# A0A0D3E3Z1 (Succinate--CoA ligase), Brassica oleracea

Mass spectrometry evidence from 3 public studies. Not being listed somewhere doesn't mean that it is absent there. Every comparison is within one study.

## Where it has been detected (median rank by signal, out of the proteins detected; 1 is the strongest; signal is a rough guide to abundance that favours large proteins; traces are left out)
- leaf — #480 of 5200 (1 study)
- fermented cabbage (microbial community with Brassica oleracea) — #450 of 1000 (1 study)

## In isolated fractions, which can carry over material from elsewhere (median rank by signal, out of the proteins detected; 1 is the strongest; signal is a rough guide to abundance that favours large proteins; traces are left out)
- apoplast, extracellular vesicles — #260 of 890 (1 study)